## GLYMA_20G054600 (Ubiquitinyl hydrolase 1) in Glycine max

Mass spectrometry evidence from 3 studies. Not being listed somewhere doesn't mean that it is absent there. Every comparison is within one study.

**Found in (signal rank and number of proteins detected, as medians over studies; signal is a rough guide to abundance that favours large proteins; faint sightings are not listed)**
• root: rank 1300 of 5500 (1 study)
• tofu: rank 680 of 1300 (1 study)
• alternative protein food: rank 1900 of 4300 (1 study)